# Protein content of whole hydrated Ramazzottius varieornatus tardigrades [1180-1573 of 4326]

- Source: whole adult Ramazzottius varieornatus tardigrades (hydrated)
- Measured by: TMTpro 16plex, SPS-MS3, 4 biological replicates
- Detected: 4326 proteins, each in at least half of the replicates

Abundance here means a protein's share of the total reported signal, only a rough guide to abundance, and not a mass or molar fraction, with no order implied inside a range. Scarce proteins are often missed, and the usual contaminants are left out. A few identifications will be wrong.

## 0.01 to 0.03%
gene	accession	protein_name
RvY_00182-1	A0A1D1UG05	Glycolipid transfer protein domain-containing protein
RvY_00231-1	A0A1D1UG59	Enoyl reductase (ER) domain-containing protein
RvY_00290-1	A0A1D1UCA6	C3H1-type domain-containing protein
RvY_00646-1	A0A1D1UEE3	Eukaryotic translation initiation factor 3 subunit F
RvY_00688-1	A0A1D1UHA6	Uncharacterized protein
RvY_00710-1	A0A1D1UDQ4	EF-hand domain-containing protein
RvY_00726-1	A0A1D1UE82	Uncharacterized protein
RvY_00754-1	A0A1D1UL27	phenylalanine 4-monooxygenase
RvY_00774-1	A0A1D1UEV0	C-type lectin domain-containing protein
RvY_00803-1	A0A1D1UK68	Eukaryotic translation initiation factor 2A
RvY_00854-1	A0A1D1UPL0	Galactokinase
RvY_00871-1	A0A1D1UEQ2	Apoptosis inhibitor 5
RvY_00931-1	A0A1D1ULP6	glutathione transferase
RvY_00942-1	A0A1D1UEJ7	Uncharacterized protein
RvY_00977-1	A0A1D1UQ11	Chitin-binding type-2 domain-containing protein
RvY_00979-1	A0A1D1UIB0	thioredoxin-dependent peroxiredoxin
RvY_00998-1	A0A1D1UIC7	Uncharacterized protein
RvY_01044	A0A1D1UQ94	ADF-H domain-containing protein
RvY_01081-1	A0A1D1UFZ3	Uncharacterized protein
RvY_01174-1	A0A1D1ULF9	SH3 domain-containing GRB2-like protein
RvY_01190-1	A0A1D1UQ65	Tetraspanin
RvY_01207-1	A0A1D1UGD8	Uncharacterized protein
RvY_01208-1	A0A1D1ULK3	Sortilin-related receptor
RvY_01407-4	A0A1D1UH42	Serine/arginine-rich splicing factor 2
RvY_01488-1	A0A1D1UGH4	Protein kinase domain-containing protein
RvY_01499-1	A0A1D1UHE8	Nuclear migration protein nudC
RvY_01500-1	A0A1D1UML4	Cytochrome b-c1 complex subunit 8
RvY_01565-1	A0A1D1UGS8	Chitin-binding type-2 domain-containing protein
RvY_01656	A0A1D1UKI1	Uncharacterized protein
RvY_01765-1	A0A1D1UHM5	BTB domain-containing protein
RvY_01983-1	A0A1D1UI76	Uncharacterized protein
RvY_02045-1	A0A1D1ULS1	Glutathione reductase
RvY_02256-1	A0A1D1UMV7	MATH domain-containing protein
RvY_02381-1	A0A1D1UQE3	PCI domain-containing protein
RvY_02514-1	A0A1D1UK05	S-formylglutathione hydrolase
RvY_02594-1	A0A1D1UNM3	NADP-dependent oxidoreductase domain-containing protein
RvY_02671-1	A0A1D1ULB3	ATP-dependent (S)-NAD(P)H-hydrate dehydratase
RvY_02672-1	A0A1D1URD8	Uncharacterized protein
RvY_02727-1	A0A1D1UKQ6	Glucosamine-6-phosphate isomerase
RvY_02732-1	A0A1D1UPH8	PSP proline-rich domain-containing protein
RvY_02798-1	A0A1D1UPQ4	Uncharacterized protein
RvY_02986	A0A1D1UWQ8	Large ribosomal subunit protein uL16m
RvY_03179	A0A1D1UM78	Ubiquitin-like modifier-activating enzyme ATG7
RvY_03354	A0A1D1UUT4	glycerol kinase
RvY_03377-1	A0A1D1UY36	Gamma-glutamyltransferase
RvY_03404-1	A0A1D1UTP6	PIPK domain-containing protein
RvY_03409-1	A0A1D1UY72	Large ribosomal subunit protein eL22
RvY_03455	A0A1D1URH0	J domain-containing protein
RvY_03486-1	A0A1D1UN77	Nucleoporin Nup133/Nup155-like N-terminal domain-containing protein
RvY_03560-1	A0A1D1URW1	Ubiquitin carboxyl-terminal hydrolase
RvY_03618-1	A0A1D1UNP9	LIM zinc-binding domain-containing protein
RvY_03684-1	A0A1D1UYB1	GOLD domain-containing protein
RvY_03785-1	A0A1D1UPA4	Structural maintenance of chromosomes protein
RvY_03819-1	A0A1D1UV15	Peptidase S1 domain-containing protein
RvY_03967-1	A0A1D1UZ79	HSP20-3
RvY_03984-1	A0A1D1UQ06	ethanolamine kinase
RvY_04053-1	A0A1D1V0B0	Sulfatase N-terminal domain-containing protein
RvY_04149-1	A0A1D1UXH1	Protein kinase domain-containing protein
RvY_04194-1	A0A1D1UQR7	Ig-like domain-containing protein
RvY_04221-1	A0A1D1UWN4	Cathepsin propeptide inhibitor domain-containing protein
RvY_04300-1	A0A1D1UY16	Uncharacterized protein
RvY_04337-1	A0A1D1UY50	Fibrinogen C-terminal domain-containing protein
RvY_04523-1	A0A1D1UVG6	acireductone dioxygenase (Fe(2+)-requiring)
RvY_04570-1	A0A1D1US28	Uncharacterized protein
RvY_04610-1	A0A1D1USU4	Nicotinamide/nicotinic acid mononucleotide adenylyltransferase 3
RvY_04862-1	A0A1D1UWA0	Uncharacterized protein
RvY_04953-1	A0A1D1UZ43	Uncharacterized protein
RvY_04956-1	A0A1D1UTD5	DJ-1/PfpI domain-containing protein
RvY_05052	A0A1D1V2U6	FH2 domain-containing protein
RvY_05070-1	A0A1D1UZJ2	Dynactin subunit 1
RvY_05127-1	A0A1D1UUK1	28S ribosomal protein S30, mitochondrial
RvY_05166-1	A0A1D1V3Z7	LisH domain-containing protein
RvY_05179-1	A0A1D1UU58	Rab GDP dissociation inhibitor
RvY_05191-1	A0A1D1V418	peptidyl-tRNA hydrolase
RvY_05294-1	A0A1D1UUK9	Isocitrate dehydrogenase
RvY_05314-1	A0A1D1UV79	long-chain-fatty-acid--CoA ligase
RvY_05316-1	A0A1D1V3M5	Replication factor C subunit 1
RvY_05362-1	A0A1D1UYE5	Proteasome subunit alpha type
RvY_05402-1	A0A1D1V1K6	Mesencephalic astrocyte-derived neurotrophic factor homolog
RvY_05404-1	A0A1D1UUY3	Transporter
RvY_05431-1	A0A1D1UY23	Cyclic nucleotide-binding domain-containing protein
RvY_05572	A0A1D1V141	Uncharacterized protein
RvY_05573-1	A0A1D1V4J1	Ras-related protein Rab-10
RvY_05620-1	A0A1D1UVL4	EGF-like domain-containing protein
RvY_05708-1	A0A1D1UVY8	Dihydropteridine reductase
RvY_05885-1	A0A1D1UZK7	Ribonucleoside-diphosphate reductase
RvY_05940-1	A0A1D1UZT4	Acyl-CoA synthetase short-chain family member 3, mitochondrial
RvY_05967-1	A0A1D1UXF1	Aldose 1-epimerase
RvY_06004-1	A0A1D1UWZ9	Metalloendopeptidase
RvY_06036-1	A0A1D1UX51	PAW domain-containing protein
RvY_06203-1	A0A1D1V7F0	Protein-serine/threonine kinase
RvY_06231-1	A0A1D1V0U1	Charged multivesicular body protein 1b
RvY_06258-1	A0A1D1UXY1	Uncharacterized protein
RvY_06283-1	A0A1D1V3I2	Glutathione S-transferase omega
RvY_06557-1	A0A1D1UZ13	MARVEL domain-containing protein
RvY_06624-1	A0A1D1UZ97	rRNA 2-O-methyltransferase fibrillarin
RvY_06626-1	A0A1D1V8T4	Sidoreflexin
RvY_06692-1	A0A1D1V4V8	Epoxide hydrolase
RvY_06743-1	A0A1D1V301	Neurotransmitter-gated ion-channel ligand-binding domain-containing protein
RvY_06803-1	A0A1D1V9D7	GDP-mannose 4,6-dehydratase
RvY_06893-1	A0A1D1V3G1	Elongator complex protein 1
RvY_06972-1	A0A1D1VA02	Translation initiation factor eIF2B subunit gamma
RvY_06985	A0A1D1V3R9	Cytochrome P450
RvY_07050-1	A0A1D1V108	Single-stranded DNA-binding protein
RvY_07052-1	A0A1D1V9C3	Uncharacterized protein
RvY_07301-1	A0A1D1VB38	Hepatocyte growth factor-regulated tyrosine kinase substrate
RvY_07406-1	A0A1D1V562	NADH dehydrogenase [ubiquinone] 1 beta subcomplex subunit 4
RvY_07463-1	A0A1D1V8D2	3-hydroxyanthranilate 3,4-dioxygenase
RvY_07626-1	A0A1D1VCA4	Probable cytosolic iron-sulfur protein assembly protein CIAO1 homolog
RvY_07658-1	A0A1D1VBB9	AMP-dependent synthetase/ligase domain-containing protein
RvY_07679-1	A0A1D1V943	Xaa-Pro dipeptidase
RvY_07704	A0A1D1V5T8	Uncharacterized protein
RvY_07748-1	A0A1D1V5Y3	Ras suppressor protein 1
RvY_07828-1	A0A1D1V8K1	BtpA
RvY_07933-1	A0A1D1VDB9	RRM domain-containing protein
RvY_08030-1	A0A1D1VCJ9	Alpha-aspartyl dipeptidase
RvY_08052-1	A0A1D1V6W0	Coiled-coil domain-containing protein 25
RvY_08067-1	A0A1D1V4G8	Uncharacterized protein
RvY_08113-1	A0A1D1V4L9	V-type proton ATPase subunit
RvY_08114-1	A0A1D1VAF4	Dynamin-like GTPase OPA1, mitochondrial
RvY_08118-1	A0A1D1VCW5	Mitochondrial pyruvate carrier
RvY_08157-1	A0A1D1V7L2	DJ-1/PfpI domain-containing protein
RvY_08226-1	A0A1D1VEA4	choline-phosphate cytidylyltransferase
RvY_08273-1	A0A1D1V9Z5	CARMIL pleckstrin homology domain-containing protein
RvY_08367-1	A0A1D1VDP9	Sorting nexin
RvY_08380-1	A0A1D1VB93	Oxidoreductase HTATIP2
RvY_08453-1	A0A1D1V864	receptor protein-tyrosine kinase
RvY_08513-1	A0A1D1VBP4	Mannosyl-oligosaccharide glucosidase
RvY_08525-1	A0A1D1VAR6	Small ribosomal subunit protein uS15
RvY_08621-1	A0A1D1V8S1	K Homology domain-containing protein
RvY_08664-1	A0A1D1VC79	Ferrochelatase
RvY_08665-1	A0A1D1VFU2	HSP20-6
RvY_08702-1	A0A1D1V9C9	Pericentriolar material 1 protein C-terminal domain-containing protein
RvY_08727-1	A0A1D1VG20	EF-hand domain-containing protein
RvY_08786-1	A0A1D1V772	phenylalanine--tRNA ligase
RvY_08960-1	A0A1D1V9W1	procollagen-lysine 5-dioxygenase
RvY_09030-1	A0A1D1V7Z9	Thioredoxin domain-containing protein
RvY_09042-1	A0A1D1V7Y6	Ketoreductase domain-containing protein
RvY_09046-1	A0A1D1VAH1	Sorbin and SH3 domain-containing protein 1
RvY_09095-1	A0A1D1V845	Importin subunit alpha
RvY_09109-1	A0A1D1V8B4	39S ribosomal protein L18, mitochondrial
RvY_09123-1	A0A1D1VAI1	Cyclic nucleotide-binding domain-containing protein
RvY_09289-1	A0A1D1VGS3	Short/branched chain specific acyl-CoA dehydrogenase, mitochondrial
RvY_09369-1	A0A1D1VB96	Hsp90 chaperone protein kinase-targeting subunit
RvY_09373-1	A0A1D1V976	Ras-like protein 2
RvY_09436-1	A0A1D1VBS2	Calcium load-activated calcium channel
RvY_09458-1	A0A1D1V9H7	Haloacid dehalogenase-like hydrolase domain-containing protein 2
RvY_09510-1	A0A1D1VE55	Sodium/calcium exchanger membrane region domain-containing protein
RvY_09522-1	A0A1D1VF35	histone deacetylase
RvY_09532-1	A0A1D1VF46	Dihydrolipoyllysine-residue succinyltransferase component of 2-oxoglutarate dehydrogenase complex, mitochondrial
RvY_09579-1	A0A1D1VC08	Uncharacterized protein
RvY_09872-1	A0A1D1VAV4	Leprecan-like alpha-helical domain-containing protein
RvY_09944-1	A0A1D1VGG3	Uncharacterized protein
RvY_09949-1	A0A1D1VDI5	Signal transducing adapter molecule 1
RvY_09966-1	A0A1D1VIZ5	Tubulin beta chain
RvY_09968-1	A0A1D1VDK9	START domain-containing protein
RvY_09988-1	A0A1D1VFS0	Intersectin-1
RvY_10007-1	A0A1D1VDR5	Amine oxidase domain-containing protein
RvY_10008-1	A0A1D1VBC3	NADP-dependent oxidoreductase domain-containing protein
RvY_10009-1	A0A1D1VGN9	Elongin-C
RvY_10203-1	A0A1D1VEF2	Eukaryotic translation initiation factor 3 subunit E
RvY_10238-1	A0A1D1VEK0	Flap endonuclease 1
RvY_10389-1	A0A1D1VKC6	Dehydrogenase/reductase SDR family member 1
RvY_10448-1	A0A1D1VKJ7	Nucleolar and coiled-body phosphoprotein
RvY_10545-1	A0A1D1VD53	Exportin-2
RvY_10649-1	A0A1D1VMG7	Inositol hexakisphosphate and diphosphoinositol-pentakisphosphate kinase
RvY_10681-1	A0A1D1VLD7	RRM domain-containing protein
RvY_10773-1	A0A1D1VDV5	RNA helicase
RvY_10800-1	A0A1D1VG07	Cystatin domain-containing protein
RvY_10996-1	A0A1D1VNK3	inorganic diphosphatase
RvY_11099-1	A0A1D1VEZ8	Golgin subfamily A conserved domain-containing protein
RvY_11131-1	A0A1D1VMW8	FERM domain-containing protein
RvY_11236-1	A0A1D1VKW2	Cystatin domain-containing protein
RvY_11299	A0A1D1VI31	cGMP-dependent protein kinase
RvY_11363-1	A0A1D1VFX9	Polyprenyldihydroxybenzoate methyltransferase
RvY_11379-1	A0A1D1VLD3	Protein transport protein SEC23
RvY_11418-1	A0A1D1VG41	Small ribosomal subunit protein mS31
RvY_11423-1	A0A1D1VG15	Ultraspiracle RXR
RvY_11567-1	A0A1D1VIY6	F-actin-capping protein subunit beta
RvY_11609-1	A0A1D1VL05	Actin-related protein 2/3 complex subunit
RvY_11702-1	A0A1D1VH23	SIRT1
RvY_12121-1	A0A1D1VKF5	Dipeptidyl peptidase 2
RvY_12127-1	A0A1D1VS82	ENTH domain-containing protein
RvY_12184-1	A0A1D1VP21	Integrin beta
RvY_12203-1	A0A1D1VSH1	BTB domain-containing protein
RvY_12312-1	A0A1D1VST9	Small ribosomal subunit protein mS39
RvY_12412-1	A0A1D1VNM4	Uncharacterized protein
RvY_12439-1	A0A1D1VNQ0	Regulator of chromosome condensation
RvY_12482-1	A0A1D1VQ39	Chitin-binding type-3 domain-containing protein
RvY_12483-1	A0A1D1VTF5	Chitin-binding type-3 domain-containing protein
RvY_12595-1	A0A1D1VP88	Uncharacterized protein
RvY_12649-1	A0A1D1VMH4	Chitin-binding type-2 domain-containing protein
RvY_12652-1	A0A1D1VTY5	Cullin family profile domain-containing protein
RvY_12670-1	A0A1D1VKB3	Uncharacterized protein
RvY_12677-1	A0A1D1VKB1	phosphoethanolamine N-methyltransferase
RvY_12702-1	A0A1D1VKF4	Alanine--glyoxylate aminotransferase 2, mitochondrial
RvY_12754-1	A0A1D1VT66	Peptidase M1 leukotriene A4 hydrolase/aminopeptidase C-terminal domain-containing protein
RvY_12788-1	A0A1D1VKP2	SEC7 domain-containing protein
RvY_12838-1	A0A1D1VKV8	MPN domain-containing protein
RvY_12847-1	A0A1D1VN57	DOMON domain-containing protein
RvY_12850-1	A0A1D1VUK0	phosphatidylinositol-3-phosphatase
RvY_12905-1	A0A1D1VN21	Extracellular Endonuclease subunit A domain-containing protein
RvY_12923	A0A1D1VL47	RanBP2-type domain-containing protein
RvY_12940-1	A0A1D1VTR4	Aminopeptidase P N-terminal domain-containing protein
RvY_12965-1	A0A1D1VTU0	Uncharacterized protein
RvY_12984-1	A0A1D1VTW0	Uncharacterized protein
RvY_12992-1	A0A1D1VTX0	Uncharacterized protein
RvY_13042-1	A0A1D1VNG7	Uncharacterized protein
RvY_13094-1	A0A1D1VLS7	Trans-1,2-dihydrobenzene-1,2-diol dehydrogenase
RvY_13166-1	A0A1D1VP71	Protein kinase domain-containing protein
RvY_13288-1	A0A1D1VMC0	Lipocalin/cytosolic fatty-acid binding domain-containing protein
RvY_13323-1	A0A1D1VRI6	Chitin-binding type-2 domain-containing protein
RvY_13510-1	A0A1D1VPY5	Medium-chain acyl-CoA ligase ACSF2, mitochondrial
RvY_13618-1	A0A1D1VNH7	MICOS complex subunit MIC10
RvY_13629-1	A0A1D1VQC6	Calreticulin
RvY_13652-1	A0A1D1VNL6	BPTI/Kunitz inhibitor domain-containing protein
RvY_13702-1	A0A1D1VNT1	ER membrane protein complex subunit 4
RvY_13704-1	A0A1D1VNT3	Thioredoxin domain-containing protein
RvY_13718-1	A0A1D1VNV0	hydroxyacylglutathione hydrolase
RvY_13748-1	A0A1D1VWE2	Eukaryotic translation initiation factor 3 subunit K
RvY_13836	A0A1D1VUH6	RRM domain-containing protein
RvY_13881-1	A0A1D1VPE5	BOS complex subunit NCLN
RvY_13924-1	A0A1D1VPL7	Serine palmitoyltransferase 1
RvY_14010-1	A0A1D1VX69	Dolichyl-diphosphooligosaccharide--protein glycosyltransferase subunit STT3A
RvY_14011-1	A0A1D1VPX3	Ku80
RvY_14158-1	A0A1D1VVG5	Saposin B-type domain-containing protein
RvY_14218-1	A0A1D1VUF6	Choline/carnitine acyltransferase domain-containing protein
RvY_14230-1	A0A1D1VQM8	Anaphase-promoting complex subunit 4-like WD40 domain-containing protein
RvY_14267-1	A0A1D1VQQ9	Glucuronosyltransferase
RvY_14271-1	A0A1D1VQP9	Hydroxysteroid 17-beta dehydrogenase 11
RvY_14279-1	A0A1D1VQS4	NYN domain-containing protein
RvY_14343-1	A0A1D1VR04	MPN domain-containing protein
RvY_14454-1	A0A1D1VRC8	PUA domain-containing protein
RvY_14508-1	A0A1D1VTI7	Cystathionine beta-synthase
RvY_14517-1	A0A1D1VRM2	protein kinase C
RvY_14637-1	A0A1D1VTW4	Anamorsin homolog
RvY_15059-1	A0A1D1VTI2	Protein kinase domain-containing protein
RvY_15127-1	A0A1D1VTT2	Uncharacterized protein
RvY_15176-1	A0A1D1VTZ8	m7GpppX diphosphatase
RvY_15208-1	A0A1D1VU37	Uncharacterized protein
RvY_15225-1	A0A1D1VU54	Junctophilin
RvY_15232-1	A0A1D1W125	MPN domain-containing protein
RvY_15236-1	A0A1D1VYY2	RRM domain-containing protein
RvY_15258	A0A1D1VXP9	MICOS complex subunit MIC13
RvY_15381-1	A0A1D1W1I8	3-hydroxyisobutyryl-CoA hydrolase, mitochondrial
RvY_15403-1	A0A1D1VUT6	NADH dehydrogenase [ubiquinone] 1 beta subcomplex subunit 9
RvY_15405-1	A0A1D1VUT9	Large ribosomal subunit protein uL24
RvY_15433-1	A0A1D1VZK9	Reelin domain-containing protein
RvY_15566	A0A1D1W3B4	Bifunctional purine biosynthesis protein ATIC
RvY_15574-1	A0A1D1W3C5	FAD/NAD(P)-binding domain-containing protein
RvY_15575	A0A1D1VWK7	Rieske domain-containing protein
RvY_15599-1	A0A1D1W3E9	2-hydroxyacyl-CoA lyase 2
RvY_15626-1	A0A1D1VVK7	Protein pelota homolog
RvY_15675-1	A0A1D1W3M7	NadR/Ttd14 AAA domain-containing protein
RvY_15731-1	A0A1D1VX33	Aspartate dehydrogenase domain-containing protein
RvY_15740-1	A0A1D1VVZ6	Small ribosomal subunit protein mS29
RvY_15762-1	A0A1D1VW28	Mevalonate kinase
RvY_15802-1	A0A1D1VW65	Uncharacterized protein
RvY_15824-1	A0A1D1VZC8	HistoneH1_2
RvY_15908-1	A0A1D1VWK9	Pinin
RvY_15951-1	A0A1D1VXS8	Ribosomal protein L19
RvY_15970-1	A0A1D1W3H2	Major facilitator superfamily (MFS) profile domain-containing protein
RvY_15991-1	A0A1D1VWW6	Uncharacterized protein
RvY_16062	A0A1D1VX46	maleylacetoacetate isomerase
RvY_16068-1	A0A1D1W1N7	Uncharacterized protein
RvY_16126-1	A0A1D1W0B8	Fumarylacetoacetase
RvY_16167-1	A0A1D1VYW0	SEA domain-containing protein
RvY_16194-1	A0A1D1VXK3	P-type domain-containing protein
RvY_16357-1	A0A1D1W2J4	maleylacetoacetate isomerase
RvY_16434-1	A0A1D1VZA6	Methionine aminopeptidase 2
RvY_16445	A0A1D1VYH0	glutathione transferase
RvY_16498-1	A0A1D1W679	Uncharacterized protein
RvY_16514-1	A0A1D1W325	Uncharacterized protein
RvY_16684-1	A0A1D1VZD3	protein-serine/threonine phosphatase
RvY_16867-1	A0A1D1W0P7	RRM domain-containing protein
RvY_16884-1	A0A1D1W024	Dehydrogenase/reductase SDR family member 11
RvY_16912	A0A1D1W4D8	histidine--tRNA ligase
RvY_16941-1	A0A1D1W2T6	Eukaryotic translation initiation factor 3 subunit I
RvY_16973	A0A1D1W0H8	Nucleoprotein TPR
RvY_17040-1	A0A1D1W0R7	Ras-related protein Rab-25
RvY_17076-1	A0A1D1W1R6	Ribosomal RNA-processing protein 14/surfeit locus protein 6 C-terminal domain-containing protein
RvY_17144-1	A0A1D1W149	Calx-beta domain-containing protein
RvY_17149-1	A0A1D1W147	Uncharacterized protein
RvY_17172-1	A0A1D1W242	Sema domain-containing protein
RvY_17425-1	A0A1D1W935	Solute carrier family 25 member 46
RvY_17475-1	A0A1D1W288	Perilipin
RvY_17594-1	A0A1D1W3E7	Uncharacterized protein
RvY_17622-1	A0A1D1W8J4	Microtubule-associated protein Jupiter
RvY_17649-1	A0A1D1W2X1	Uncharacterized protein
RvY_17787-1	A0A1D1WA17	Transcriptional activator protein Pur-alpha
RvY_17823-1	A0A1D1W3I9	Serine/threonine-protein phosphatase 4 regulatory subunit 2
RvY_17831-1	A0A1D1W469	60S ribosomal protein L21
RvY_17945	A0A1D1W412	Immunoglobulin I-set domain-containing protein
RvY_17970-1	A0A1D1W4R0	NADPH:adrenodoxin oxidoreductase, mitochondrial
RvY_17995-1	A0A1D1WAH3	MOSC domain-containing protein
RvY_18101-1	A0A1D1WAM6	Cytochrome P450
RvY_18112-1	A0A1D1W4Q5	Choline transporter-like protein
RvY_18284-1	A0A1D1WAZ4	J domain-containing protein
RvY_18344	A0A1D1W5E3	Aldehyde dehydrogenase
RvY_18346	A0A1D1WB38	glutaryl-CoA dehydrogenase (ETF)
RvY_18356-1	A0A1D1WB46	Proteasome subunit alpha type
RvY_18357-1	A0A1D1W5G2	Histone-binding protein RBBP4 N-terminal domain-containing protein
RvY_18446-1	A0A1D1W5S3	Mago nashi
RvY_18465-1	A0A1D1WBA4	ATP synthase F1 subunit epsilon
RvY_18496-1	A0A1D1W990	Ancestral coatomer element 1 Sec16/Sec31 domain-containing protein
RvY_18497-1	A0A1D1WBB5	ZZ-type domain-containing protein
RvY_18538-1	A0A1D1WBC9	OBG-type G domain-containing protein
RvY_18701-1	A0A1D1WAV3	3-hydroxyacyl-CoA dehydrogenase
RvY_18704	A0A1D1W6Q9	Tr-type G domain-containing protein
RvY_18834-1	A0A1D1WB73	E3 ubiquitin-protein ligase listerin
RvY_18850-1	A0A1D1W7A3	Cleavage and polyadenylation specificity factor subunit 5
RvY_18926-1	A0A1D1W7T2	fructose-bisphosphatase
RvY_18941-1	A0A1D1W7L8	THAP-type domain-containing protein
RvY_19094-1	A0A1D1W8C6	Uncharacterized protein
RvY_19155-1	A0A1D1W8E8	Kinesin motor domain-containing protein
RvY_19243-1	A0A1D1W8S9	Glutamate--cysteine ligase
RvY_19400-1	A0A1D1W9A6	phenylalanine 4-monooxygenase
RvY_19510-1	A0A1D1W9I3	Large ribosomal subunit protein eL32

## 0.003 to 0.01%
gene_name	accession	description
RvY_00208-1	A0A1D1UMG2	Uncharacterized protein
RvY_00407-1	A0A1D1UDM2	Uncharacterized protein
RvY_00509-1	A0A1D1UKA3	Amino acid permease/ SLC12A domain-containing protein
RvY_00685-1	A0A1D1UKV0	Uncharacterized protein
RvY_00950	A0A1D1UEK5	C3H1-type domain-containing protein
RvY_00978-1	A0A1D1UEN0	RNA helicase
RvY_01012-1	A0A1D1UIE7	ClpX-type ZB domain-containing protein
RvY_01173-1	A0A1D1UG96	Nicotinate phosphoribosyltransferase
RvY_01330-1	A0A1D1UJI4	40S ribosomal protein S25
RvY_01633-1	A0A1D1UKV3	FYVE-type domain-containing protein
RvY_01654-1	A0A1D1USA6	Probable methylthioribulose-1-phosphate dehydratase
RvY_03183-1	A0A1D1UQM8	Carbamoyl phosphate synthase arginine-specific large chain
RvY_03557-1	A0A1D1UVJ8	Sulfotransferase domain-containing protein
RvY_03638-1	A0A1D1USF8	FABP4
RvY_04027-1	A0A1D1V078	Cytochrome P450
RvY_04141-1	A0A1D1V0N0	N-acetyl-D-glucosamine kinase
RvY_04176-1	A0A1D1UXK6	Carbonic anhydrase
RvY_04205	A0A1D1UQT8	Sulfotransferase domain-containing protein
RvY_04232-1	A0A1D1UXT5	Steroid 21-hydroxylase
RvY_04493-1	A0A1D1UV65	DNA polymerase
RvY_05036-1	A0A1D1UTR5	ABC transporter domain-containing protein
RvY_05159-1	A0A1D1UUP4	ABC1 atypical kinase-like domain-containing protein
RvY_05311-1	A0A1D1V4F0	DEP domain-containing protein
RvY_05409-1	A0A1D1UUY2	Ras-related protein Rab-10
RvY_05711-1	A0A1D1V2L7	Acyl carrier protein
RvY_05913-1	A0A1D1UWR3	Transmembrane emp24 domain-containing protein eca
RvY_05970-1	A0A1D1UWZ2	RRM domain-containing protein
RvY_06088-1	A0A1D1V3R1	Uncharacterized protein
RvY_06267-1	A0A1D1UYI1	Aminopeptidase
RvY_06311-1	A0A1D1V3L7	Uncharacterized protein
RvY_06599-1	A0A1D1V223	Pleiotropic regulator 1
RvY_07106-1	A0A1D1V0X5	Glucosamine 6-phosphate N-acetyltransferase
RvY_07116-1	A0A1D1V638	Uncharacterized protein
RvY_07974-1	A0A1D1V451	FGGY carbohydrate kinase domain-containing protein
RvY_08152	A0A1D1V4T0	Uncharacterized protein
RvY_08759-1	A0A1D1VF02	Protein quiver
RvY_08787-1	A0A1D1V9P2	BTB domain-containing protein
RvY_09336-1	A0A1D1V916	Actin-related protein 3
RvY_09457-1	A0A1D1VHB7	NADH dehydrogenase [ubiquinone] 1 alpha subcomplex subunit 6
RvY_09472-1	A0A1D1VIK3	GST N-terminal domain-containing protein
RvY_09758-1	A0A1D1VAG7	Thioredoxin domain-containing protein
RvY_10295-1	A0A1D1VCB2	Tyrosine-protein kinase
RvY_10900-1	A0A1D1VEB1	K Homology domain-containing protein
RvY_11006-1	A0A1D1VEQ4	HEAT repeat-containing protein 1
RvY_11031-1	A0A1D1VGU3	Formin-binding protein 1-like
RvY_11973-1	A0A1D1VHZ1	Troponin T
RvY_12047-1	A0A1D1VMF2	Transcription elongation regulator 1
RvY_12084-1	A0A1D1VIC0	beta-glucosidase
RvY_12098-1	A0A1D1VR00	Uncharacterized protein
RvY_12147-1	A0A1D1VR56	C-type lectin domain-containing protein
RvY_12724-1	A0A1D1VKH0	Protein quiver
RvY_12970-1	A0A1D1VUY4	Inosine triphosphate pyrophosphatase
RvY_13067-1	A0A1D1VNJ2	alpha-L-fucosidase
RvY_13543-1	A0A1D1VQ25	Myb-binding protein 1A
RvY_13611-1	A0A1D1VNG9	Uncharacterized protein
RvY_13795-1	A0A1D1VQX5	Glutamate--cysteine ligase
RvY_14270	A0A1D1VQR2	Sulfatase N-terminal domain-containing protein
RvY_14882-1	A0A1D1VUC8	Uncharacterized protein
RvY_14979-1	A0A1D1VT80	MPN domain-containing protein
RvY_14998-1	A0A1D1VT98	Rho guanine nucleotide exchange factor 12
RvY_15021-1	A0A1D1VTB8	Aspartate aminotransferase
RvY_16327-1	A0A1D1W0Y4	Cytochrome P450
RvY_16410	A0A1D1W5W8	tRNA selenocysteine-associated protein 1
RvY_16530-1	A0A1D1W563	Uncharacterized protein
RvY_17107-1	A0A1D1W0Z2	UPAR/Ly6 domain-containing protein
RvY_17197-1	A0A1D1W5A9	CAP-Gly domain-containing protein
RvY_17219-1	A0A1D1W1D0	28S ribosomal protein S22, mitochondrial
RvY_17592	A0A1D1W4T4	mitogen-activated protein kinase kinase
RvY_17786-1	A0A1D1W720	Intron-binding protein aquarius
RvY_17820-1	A0A1D1W5J1	Protein kinase C
RvY_17898-1	A0A1D1W4F7	AMP-dependent synthetase/ligase domain-containing protein
RvY_18250-1	A0A1D1WA63	RRM domain-containing protein
RvY_18259-1	A0A1D1WA69	Membrane insertase YidC/Oxa/ALB C-terminal domain-containing protein
RvY_18260-1	A0A1D1W540	MSP domain-containing protein
RvY_18852-1	A0A1D1W8N5	ubiquitinyl hydrolase 1
RvY_18884	A0A1D1W7D8	Alpha-1,3-mannosyl-glycoprotein 2-beta-N-acetylglucosaminyltransferase